crygm2e Gamma-crystallin M2, Danio rerio [A0A8N7TEM3]

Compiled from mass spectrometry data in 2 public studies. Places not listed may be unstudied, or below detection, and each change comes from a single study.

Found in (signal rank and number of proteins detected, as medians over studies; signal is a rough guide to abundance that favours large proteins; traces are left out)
larva; #2900 of 6000 (1 study)

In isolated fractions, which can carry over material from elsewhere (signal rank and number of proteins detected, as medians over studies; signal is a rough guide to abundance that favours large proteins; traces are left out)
lens, nucleus; #51 of 1500 (1 study)
lens, cortex; #88 of 1600 (1 study)

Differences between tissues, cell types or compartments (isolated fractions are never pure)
lens of adult wild-type AB zebrafish | lens nucleus vs lens cortex | 4.4x higher (n=3)